Rattus norvegicus Jouberin (Ahi1)

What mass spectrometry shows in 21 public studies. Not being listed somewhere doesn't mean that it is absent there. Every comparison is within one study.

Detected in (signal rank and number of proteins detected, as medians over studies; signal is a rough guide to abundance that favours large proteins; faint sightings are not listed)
- medial amygdala  no. 580 of 4500 (1 study)
- neurointermediate lobe of pituitary  no. 800 of 7400 (2 studies, 750 to 850)
- lateral septum  no. 1200 of 3800 (1 study)
- PC12 cells  no. 840 of 1900 (1 study)
- brain  no. 1400 of 3900 (3 studies, 1300 to 1800)
- nucleus accumbens  no. 2100 of 5900 (2 studies, 1900 to 2400)
- cultured neuronal cells  no. 2300 of 6300 (1 study)
- spinal cord  no. 2400 of 6200 (3 studies, 1100 to 3700)
- hippocampus  no. 2600 of 5600 (5 studies, 1200 to 4400)
- cortical neurons  no. 3300 of 4700 (1 study)
- INS-1E cells  no. 6500 of 10000 (1 study)

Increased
- NHE6 knockout vs wild type, in hippocampus of 8.5-month-old male rats: 1.5x (n=7)

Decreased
- cryoapplication spinal cord injury site vs intact (15 h), in spinal cord of adult Sprague-Dawley rats: 1.8x (n=2)

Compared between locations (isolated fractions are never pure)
- cytoplasm vs total lysate, in Rattus norvegicus INS-1E cells: 1.7x higher (n=3)